## TUBB4B – Tubulin beta-4B chain, Bos taurus [Q3MHM5]

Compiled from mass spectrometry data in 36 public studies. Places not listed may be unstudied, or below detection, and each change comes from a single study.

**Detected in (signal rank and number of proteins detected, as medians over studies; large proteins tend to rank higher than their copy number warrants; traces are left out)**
* sperm: #4 of 1700 (3 studies, 2 to 15)
* granulosa cells: #9 of 4100 (1 study)
* anterior pituitary: #9 of 3800 (1 study)
* corpus luteum: #10 of 1700 (1 study)
* kidney: #24 of 5200 (1 study)
* arcuate nucleus: #23 of 4300 (1 study)
* embryo: #21 of 1700 (1 study)
* endometrial epithelial cells: #22 of 1700 (1 study)
* MDBK cells: #33 of 3100 (1 study)
* MDBK cells (Bos taurus with Caprine alphaherpesvirus 1): #37 of 3100 (1 study)
* testis: #48 of 4400 (1 study)
* vitreous humor: #28 of 1200 (1 study)
* soft palate epithelial cells (Bos taurus with Foot-and-mouth disease virus): #46 of 2400 (1 study)
* cumulus cells: #53 of 2100 (1 study)
* blastocyst: #56 of 2200 (2 studies, 46 to 65)
* 8-12 cell embryo: #87 of 1600 (1 study)
* 4-6 cell embryo: #110 of 1600 (1 study)
* skeletal muscle: #84 of 940 (1 study)
* blood serum: #120 of 400 (1 study)
* cerebral cortex: #210 of 1200 (1 study)
* rumen wall: #300 of 560 (1 study)
* submandibular gland: #830 of 3100 (1 study)
* peripheral blood lymphocytes: #770 of 1900 (1 study)
* rumen epithelium: #1200 of 3000 (1 study)

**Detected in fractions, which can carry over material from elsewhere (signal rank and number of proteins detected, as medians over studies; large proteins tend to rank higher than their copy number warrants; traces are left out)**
* vitreous humor, extracellular vesicles: #4 of 970 (1 study)
* rod outer segments, membranes: #13 of 2900 (1 study)
* oviduct, decellularized extracellular matrix: #21 of 2500 (1 study)
* endometrium, decellularized extracellular matrix: #19 of 1900 (1 study)
* uterine fluid, extracellular vesicles: #18 of 1600 (2 studies, 11 to 24)
* ovarian cortex, decellularized extracellular matrix: #21 of 1900 (1 study)
* retinal rod outer segment discs, membranes: #10 of 380 (1 study)
* lens cortex, insoluble fraction: #20 of 1200 (1 study)
* ovarian medulla, decellularized extracellular matrix: #32 of 2200 (1 study)
* retinal rod outer segment discs, soluble fraction: #9 of 140 (1 study)
* lens cortex, soluble fraction: #33 of 710 (1 study)
* seminal plasma, extracellular vesicles: #61 of 1800 (1 study)
* liver, membranes: #60 of 1000 (1 study)
* heart, mitochondria: #210 of 3500 (1 study)
* blood serum, filter-retained particles: #160 of 1100 (1 study)
* bone, guanidine HCl extract: #180 of 620 (1 study)
* fetal bovine serum, small extracellular vesicles: #220 of 800 (1 study)

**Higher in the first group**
* TNFα/IL-6/sIL-6R cytokines vs untreated [culture medium of knee articular cartilage explants from 1-2-week-old calves]: 9.9-fold (n=3)
* injury plus cytokines vs untreated [culture medium of knee articular cartilage explants from 1-2-week-old calves]: 2.9-fold (n=3)
* heat inactivation after EV depletion vs heat inactivation before EV depletion [small extracellular vesicles isolated by ultracentrifugation from foetal bovine serum]: 3.1-fold (n=3)

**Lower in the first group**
* estrous cycle day 8-12 vs day 5-7 [corpus luteum of German Fleckvieh dairy cows]: 1.5-fold (n=8)

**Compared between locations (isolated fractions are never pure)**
* endometrium vs oviduct [Bos taurus decellularized extracellular matrix]: 1.6-fold lower (n=10)
* outer cortex region 2 vs inner cortex [insoluble fraction of lens cortex fiber cells from bovine lenses]: 5-fold higher (n=4)
* outer cortex region 2 vs inner cortex [soluble fraction of lens cortex fiber cells from bovine lenses]: 2.8-fold higher (n=4)